**Proteins in a membrane-enriched fraction of immortalized human skeletal myoblasts [1-214 of 2998]**

These are immortalized myoblasts from healthy human skeletal muscle, grown in a dedicated muscle growth medium. They served as a normal muscle-lineage reference for rhabdomyosarcoma, a childhood tumour with features of developing muscle. Membranes were enriched by differential centrifugation with high-salt and carbonate washes, then analysed by label-free mass spectrometry.

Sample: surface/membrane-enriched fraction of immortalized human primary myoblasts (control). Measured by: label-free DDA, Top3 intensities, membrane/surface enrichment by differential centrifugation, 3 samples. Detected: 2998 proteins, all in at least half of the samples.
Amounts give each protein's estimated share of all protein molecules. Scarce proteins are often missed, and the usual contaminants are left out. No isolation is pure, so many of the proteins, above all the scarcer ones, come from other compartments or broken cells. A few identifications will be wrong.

| Rank | Gene | Protein id | Abundance (ppm) | Usual location |
| --- | --- | --- | --- | --- |
| 1 | TUBA1B | P68363 | 68000 | cytoplasm and cytoskeleton |
| 2 | TUBB4B | P68371 | 54000 | cytoplasm and cytoskeleton |
| 3 | ANXA2 | P07355 | 38000 | secreted and extracellular space |
| 4 | TUBB | P07437 | 31000 | cytoplasm and cytoskeleton |
| 5 | ACTG1 | P63261 | 19000 | cytoplasm and cytoskeleton |
| 6 | ANXA6 | P08133 | 19000 | cytoplasm and melanosome |
| 7 | CKAP4 | Q07065 | 13000 | endoplasmic reticulum and cell membrane |
| 8 | NT5E | P21589 | 13000 | cell membrane |
| 9 | VIM | P08670 | 12000 | cytoplasm and cytoskeleton |
| 10 | MYH9 | P35579 | 11000 | cytoplasm and cytoskeleton |
| 11 | RTN4 | Q9NQC3 | 11000 | endoplasmic reticulum and cell membrane |
| 12 | EEF1A1/EEF1A1P5 | P68104 | 10000 | cytoplasm and nucleus |
| 13 | HSP90AB1 | P08238 | 10000 | cytoplasm and melanosome |
| 14 | H4C1 | P62805 | 9500 | nucleus and chromosome |
| 15 | ACSL3 | O95573 | 8600 | mitochondrion and peroxisome |
| 16 | RAB1B | Q9H0U4 | 7500 | cytoplasm and membrane |
| 17 | ITGB1 | P05556 | 7300 | cell membrane and cell projection |
| 18 | RPS27A/UBB/UBC | P62979 | 7200 | cytoplasm and nucleus |
| 19 | TUBB6 | Q9BUF5 | 7200 | cytoplasm and cytoskeleton |
| 20 | CD44 | P16070 | 6300 | cell membrane and cell projection |
| 21 | RAB7A | P51149 | 5800 | cytoplasmic vesicle and phagosome membrane |
| 22 | HSPA5 | P11021 | 5500 | endoplasmic reticulum and melanosome |
| 23 | ACTC1/ACTA2/ACTG2 | P68032 | 5500 | cytoplasm and cytoskeleton |
| 24 | RPL4 | P36578 | 5400 | cytoplasm |
| 25 | H2AC18/H2AC20 | Q6FI13 | 5400 | nucleus and chromosome |
| 26 | CAV1 | Q03135 | 5200 | Golgi and cell membrane |
| 27 | TUBA1C | Q9BQE3 | 5000 | cytoplasm and cytoskeleton |
| 28 | CANX | P27824 | 4900 | endoplasmic reticulum and mitochondrion |
| 29 | HSPA8 | P11142 | 4400 | cytoplasm and melanosome |
| 30 | RPN1 | P04843 | 4300 | endoplasmic reticulum and melanosome |
| 31 | SLC38A2 | Q96QD8 | 4300 | cell membrane |
| 32 | SLC2A1 | P11166 | 4000 | cell membrane and melanosome |
| 33 | TUBB4A | P04350 | 4000 | cytoplasm and cytoskeleton |
| 34 | TUBA1A | Q71U36 | 3900 | cytoplasm and cytoskeleton |
| 35 | LRRC59 | Q96AG4 | 3700 | microsome membrane and endoplasmic reticulum |
| 36 | RPS8 | P62241 | 3500 | cytoplasm and membrane |
| 37 | RPL3 | P39023 | 3400 | nucleus and nucleolus |
| 38 | GNAI2 | P04899 | 3300 | cytoplasm and cytoskeleton |
| 39 | CLTC | Q00610 | 3300 | cytoplasmic vesicle membrane and membrane |
| 40 | CYB5R3 | P00387 | 3200 | endoplasmic reticulum and mitochondrion |
| 41 | RPN2 | P04844 | 3200 | endoplasmic reticulum |
| 42 | LGALS1 | P09382 | 3100 | secreted and extracellular space |
| 43 | SLC3A2 | P08195 | 3100 | apical cell membrane and cell membrane |
| 44 | H2BC14/H2BC15/H2BC9/… | Q99879 | 3000 | nucleus and chromosome |
| 45 | MYOF | Q9NZM1 | 2900 | cell membrane and nucleus |
| 46 | RPL7A | P62424 | 2900 | cytoplasm |
| 47 | GNB1 | P62873 | 2800 |  |
| 48 | RPL21 | P46778 | 2700 | cytoplasm and cytosol |
| 49 | RPLP0/RPLP0P6 | P05388 | 2600 | nucleus and cytoplasm |
| 50 | TUBB3 | Q13509 | 2600 | cytoplasm and cytoskeleton |
| 51 | ANXA5 | P08758 | 2600 |  |
| 52 | RPL6 | Q02878 | 2600 | cytoplasm and cytosol |
| 53 | CD81 | P60033 | 2500 | cell membrane and basolateral cell membrane |
| 54 | ANXA1 | P04083 | 2500 | nucleus and cytoplasm |
| 55 | GNB2 | P62879 | 2400 | cytoplasm and perinuclear region |
| 56 | RPL8 | P62917 | 2400 | cytoplasm |
| 57 | DYSF | O75923 | 2400 | cell membrane and sarcolemma |
| 58 | ATP1A1 | P05023 | 2400 | cell membrane and basolateral cell membrane |
| 59 | SEC22B | O75396 | 2400 | endoplasmic reticulum and Golgi |
| 60 | HSP90B1 | P14625 | 2300 | endoplasmic reticulum and sarcoplasmic reticulum lumen |
| 61 | HNRNPM | P52272 | 2300 | nucleus and nucleolus |
| 62 | ATP2B1 | P20020 | 2300 | cell membrane and basolateral cell membrane |
| 63 | STOM | P27105 | 2300 | cell membrane and cytoplasm |
| 64 | RAB14 | P61106 | 2300 | recycling endosome and early endosome membrane |
| 65 | CALR | P27797 | 2300 | endoplasmic reticulum and cytoplasm |
| 66 | SDCBP | O00560 | 2200 | cell junction and focal adhesion |
| 67 | RPL7 | P18124 | 2200 | cytoplasm |
| 68 | RPS6 | P62753 | 2200 | cytoplasm and nucleus |
| 69 | MVP | Q14764 | 2200 | cytoplasm and nucleus |
| 70 | RPL13 | P26373 | 2200 | cytoplasm |
| 71 | EHD2 | Q9NZN4 | 2200 | cell membrane and membrane |
| 72 | HLA-A | P04439 | 2100 | cell membrane and endoplasmic reticulum |
| 73 | RPL10A | P62906 | 2100 | cytoplasm |
| 74 | BCAP31 | P51572 | 2100 | endoplasmic reticulum |
| 75 | SCAMP3 | O14828 | 2100 | membrane |
| 76 | DDOST | P39656 | 2100 | endoplasmic reticulum |
| 77 | H3C15 | Q71DI3 | 2100 | nucleus and chromosome |
| 78 | RPL18 | Q07020 | 2000 | cytoplasm and cytosol |
| 79 | CD63 | P08962 | 2000 | cell membrane and lysosome |
| 80 | RAB5C | P51148 | 2000 | cell membrane and early endosome membrane |
| 81 | TRIM72 | Q6ZMU5 | 2000 | cell membrane and sarcolemma |
| 82 | HSP90AA1 | P07900 | 1900 | nucleus and cytoplasm |
| 83 | SCARB2 | Q14108 | 1900 | lysosome |
| 84 | TMED9 | Q9BVK6 | 1900 | endoplasmic reticulum and Golgi |
| 85 | SURF4 | O15260 | 1900 | endoplasmic reticulum and Golgi |
| 86 | PTTG1IP | P53801 | 1900 | membrane and cytoplasm |
| 87 | NCEH1 | Q6PIU2 | 1900 | cell membrane and microsome |
| 88 | ITGA3 | P26006 | 1900 | cell membrane and cell projection |
| 89 | CAVIN2 | O95810 | 1900 | cytoplasm and cytosol |
| 90 | FTH1 | P02794 | 1800 | cytoplasm and lysosome |
| 91 | VDAC2 | P45880 | 1800 | mitochondrion and membrane |
| 92 | RPL24 | P83731 | 1800 | cytoplasm |
| 93 | RPS3 | P23396 | 1800 | cytoplasm and nucleus |
| 94 | GAPDH | P04406 | 1700 | cytoplasm and cytosol |
| 95 | SRPRB | Q9Y5M8 | 1700 | endoplasmic reticulum |
| 96 | SLC25A5 | P05141 | 1700 | mitochondrion and membrane |
| 97 | RPS5 | P46782 | 1600 | cytoplasm and nucleus |
| 98 | RPL10 | P27635 | 1600 | cytoplasm |
| 99 | RPS11 | P62280 | 1600 | cytoplasm and nucleus |
| 100 | ESYT1 | Q9BSJ8 | 1600 | endoplasmic reticulum and cell membrane |
| 101 | CAVIN1 | Q6NZI2 | 1600 | membrane and caveola |
| 102 | RPS9 | P46781 | 1600 | cytoplasm and nucleus |
| 103 | VDAC1 | P21796 | 1600 | mitochondrion and cell membrane |
| 104 | RAB6A | P20340 | 1600 | Golgi and cytoplasmic vesicle |
| 105 | LAMP1 | P11279 | 1500 | lysosome and endosome membrane |
| 106 | HNRNPU | Q00839 | 1500 | nucleus and chromosome |
| 107 | LMAN1 | P49257 | 1500 | endoplasmic reticulum and Golgi |
| 108 | TFRC | P02786 | 1500 | cell membrane and melanosome |
| 109 | LAPTM4A | Q15012 | 1500 | endomembrane system |
| 110 | SQSTM1 | Q13501 | 1500 | cytoplasmic vesicle and autophagosome |
| 111 | DES | P17661 | 1500 | cytoplasm and myofibril |
| 112 | HNRNPC | P07910 | 1500 | nucleus |
| 113 | PLIN3 | O60664 | 1500 | lipid droplet and endosome membrane |
| 114 | RAB1A | P62820 | 1500 | Golgi and endoplasmic reticulum |
| 115 | NCAM1 | P13591 | 1500 | cell membrane and secreted |
| 116 | PCDHGC3 | Q9UN70 | 1500 | cell membrane |
| 117 | ITGA2 | P17301 | 1400 | membrane |
| 118 | MYO1C | O00159 | 1400 | cytoplasm and nucleus |
| 119 | NPM1 | P06748 | 1400 | nucleus and nucleolus |
| 120 | RPL13A | P40429 | 1400 | cytoplasm |
| 121 | FAM3C | Q92520 | 1400 | secreted and cytoplasmic vesicle |
| 122 | THBS1 | P07996 | 1400 | secreted and cell surface |
| 123 | M6PR | P20645 | 1400 | lysosome |
| 124 | FTL | P02792 | 1400 | cytoplasmic vesicle and autophagosome |
| 125 | SERPINH1 | P50454 | 1400 | endoplasmic reticulum |
| 126 | ACTB | P60709 | 1400 | cytoplasm and cytoskeleton |
| 127 | NES | P48681 | 1400 |  |
| 128 | ITM2B | Q9Y287 | 1400 | Golgi and cell membrane |
| 129 | RPL27A | P46776 | 1300 | cytoplasm |
| 130 | RPL28 | P46779 | 1300 | cytoplasm |
| 131 | TUBB2B | Q9BVA1 | 1300 | cytoplasm and cytoskeleton |
| 132 | STT3A | P46977 | 1300 | endoplasmic reticulum |
| 133 | RPS18 | P62269 | 1300 | cytoplasm |
| 134 | LMNA | P02545 | 1300 | nucleus and nucleoplasm |
| 135 | RPL12 | P30050 | 1300 | cytoplasm |
| 136 | VAT1 | Q99536 | 1300 | cytoplasm and mitochondrion |
| 137 | HSPB1 | P04792 | 1300 | cytoplasm and nucleus |
| 138 | MSN | P26038 | 1300 | cell membrane and cytoplasm |
| 139 | TMED10 | P49755 | 1300 | endoplasmic reticulum and Golgi |
| 140 | PDIA3 | P30101 | 1300 | endoplasmic reticulum and melanosome |
| 141 | BASP1 | P80723 | 1200 | cell membrane and cell projection |
| 142 | ATP2A2 | P16615 | 1200 | endoplasmic reticulum and sarcoplasmic reticulum membrane |
| 143 | ATP1B3 | P54709 | 1200 | apical cell membrane and basolateral cell membrane |
| 144 | ARL6IP5 | O75915 | 1200 | endoplasmic reticulum and cell membrane |
| 145 | FLOT1 | O75955 | 1200 | cell membrane and endosome |
| 146 | NDFIP1 | Q9BT67 | 1200 | endosome membrane and Golgi |
| 147 | BSG | P35613 | 1200 | melanosome and cell membrane |
| 148 | RPSA | P08865 | 1200 | cell membrane and cytoplasm |
| 149 | DCBLD2 | Q96PD2 | 1200 | membrane |
| 150 | STING1 | Q86WV6 | 1200 | endoplasmic reticulum and cytoplasm |
| 151 | ATP5F1A | P25705 | 1200 | mitochondrion and cell membrane |
| 152 | FLNA | P21333 | 1100 | cytoplasm and cell cortex |
| 153 | ITGA7 | Q13683 | 1100 | membrane |
| 154 | LMAN2 | Q12907 | 1100 | endoplasmic reticulum and Golgi |
| 155 | RPS4X | P62701 | 1100 | cytoplasm and nucleus |
| 156 | GLG1 | Q92896 | 1100 | Golgi and cytoplasm |
| 157 | ADAM9 | Q13443 | 1100 | cell membrane and secreted |
| 158 | RPL5 | P46777 | 1100 | cytoplasm and nucleus |
| 159 | VAMP2 | P63027 | 1100 | cytoplasmic vesicle and secretory vesicle |
| 160 | RAB2A | P61019 | 1100 | endoplasmic reticulum and melanosome |
| 161 | HSD17B12 | Q53GQ0 | 1100 | endoplasmic reticulum |
| 162 | PPIA | P62937 | 1100 | cytoplasm and secreted |
| 163 | RPL11 | P62913 | 1100 | nucleus and nucleolus |
| 164 | RPL18A | Q02543 | 1100 | cytoplasm |
| 165 | ATP2B4 | P23634 | 1100 | cell membrane and cell projection |
| 166 | ATP6V1A | P38606 | 1100 | cytoplasm and cytosol |
| 167 | TMEM43 | Q9BTV4 | 1100 | endoplasmic reticulum and nucleus |
| 168 | SLC25A6 | P12236 | 1000 | mitochondrion and membrane |
| 169 | CYB5B | O43169 | 1000 | mitochondrion |
| 170 | VAMP3 | Q15836 | 1000 | early endosome membrane and recycling endosome membrane |
| 171 | RPS2 | P15880 | 1000 | cytoplasm and nucleus |
| 172 | CTNNA1 | P35221 | 980 | cytoplasm and cytoskeleton |
| 173 | MXRA8 | Q9BRK3 | 980 | cell membrane and cell junction |
| 174 | NGFR | P08138 | 970 | cell membrane and cytoplasm |
| 175 | PRPS1 | P60891 | 950 |  |
| 176 | RPL19 | P84098 | 930 | cytoplasm |
| 177 | STEAP3 | Q658P3 | 920 | endosome membrane |
| 178 | NSDHL | Q15738 | 920 | endoplasmic reticulum and lipid droplet |
| 179 | JSRP1 | Q96MG2 | 910 | sarcoplasmic reticulum membrane and endoplasmic reticulum |
| 180 | PKM | P14618 | 910 | cytoplasm and nucleus |
| 181 | MRC2 | Q9UBG0 | 900 | membrane |
| 182 | SCAMP2 | O15127 | 890 | Golgi and recycling endosome membrane |
| 183 | TGFBR2 | P37173 | 890 | cell membrane and membrane raft |
| 184 | RPL36 | Q9Y3U8 | 880 | cytoplasm and cytosol |
| 185 | NPTN | Q9Y639 | 880 | cell membrane and postsynaptic density |
| 186 | RPS3A | P61247 | 880 | cytoplasm and nucleus |
| 187 | RRBP1 | Q9P2E9 | 870 | endoplasmic reticulum |
| 188 | GALNT7 | Q86SF2 | 860 | Golgi |
| 189 | ILVBL | A1L0T0 | 850 | endoplasmic reticulum |
| 190 | GPC1 | P35052 | 840 | cell membrane and endosome |
| 191 | EEF1G | P26641 | 820 |  |
| 192 | RAP1B/RAP1BL | P61224 | 820 | cell membrane and cytoplasm |
| 193 | TMEM59 | Q9BXS4 | 820 | late endosome membrane and lysosome |
| 194 | SRPRA | P08240 | 810 | endoplasmic reticulum |
| 195 | RPL17 | P18621 | 810 | cytoplasm |
| 196 | RACK1 | P63244 | 800 | cell membrane and cytoplasm |
| 197 | CTNNB1 | P35222 | 790 | cytoplasm and nucleus |
| 198 | PODXL | O00592 | 790 | apical cell membrane and cell projection |
| 199 | RAC1 | P63000 | 790 | cell membrane and melanosome |
| 200 | PLXNA1 | Q9UIW2 | 780 | cell membrane |
| 201 | RPS13 | P62277 | 780 | cytoplasm and nucleus |
| 202 | TLN1 | Q9Y490 | 780 | cell projection and ruffle membrane |
| 203 | RPL26 | P61254 | 780 | cytoplasm |
| 204 | COMT | P21964 | 780 | cytoplasm and cell membrane |
| 205 | MYADM | Q96S97 | 770 | membrane |
| 206 | RPL27 | P61353 | 770 | cytoplasm and cytosol |
| 207 | LAMTOR1 | Q6IAA8 | 770 | lysosome and late endosome membrane |
| 208 | SCAMP1 | O15126 | 770 | Golgi and recycling endosome membrane |
| 209 | SSR4 | P51571 | 770 | endoplasmic reticulum |
| 210 | EPHA2 | P29317 | 760 | cell membrane and cell projection |
| 211 | STX12 | Q86Y82 | 760 | endosome membrane and Golgi |
| 212 | ALCAM | Q13740 | 760 | cell membrane and cell projection |
| 213 | NAP1L1 | P55209 | 750 | nucleus and melanosome |
| 214 | RAB10 | P61026 | 750 | cytoplasmic vesicle membrane and Golgi |

Annexins A2 and A6, CD73 (NT5E), integrin beta-1, CD44, caveolin-1 and myoferlin rank high, which fits a membrane-rich preparation from muscle-lineage cells. Endoplasmic reticulum proteins such as BiP, calnexin and CKAP4 are also prominent, so the fraction includes internal membranes as well as the cell surface.